# Arabidopsis thaliana At4g17550 – Putative glycerol-3-phosphate transporter 4

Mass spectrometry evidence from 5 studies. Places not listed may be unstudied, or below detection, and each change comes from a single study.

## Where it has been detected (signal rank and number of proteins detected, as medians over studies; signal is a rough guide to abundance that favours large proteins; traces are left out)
root; #2400 of 7600 (3 studies, 2100 to 4700)
seed; #3100 of 7800 (1 study)
shoot; #3000 of 6100 (2 studies, 2300 to 3800)

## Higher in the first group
imbibed (48 h) vs after-ripened seeds, monosomal fraction — seeds of Arabidopsis thaliana accession Cvi-0 — 4.7-fold (n=3)
Cvi-0 vs Col-0, imbibed seeds, polysomal fraction — seeds of Arabidopsis thaliana accession Cvi-0 vs seeds of Arabidopsis thaliana accession Col-0 — 2.3-fold (n=3)

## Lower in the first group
10 mM KNO3 vs 1 mM KNO3, in Col-0 wild type — roots of 11-day-old Arabidopsis thaliana seedlings — 2.8-fold (n=4)
10 mM KNO3 vs 1 mM KNO3, in anac mutant — roots of 11-day-old Arabidopsis thaliana seedlings — 2.6-fold (n=3)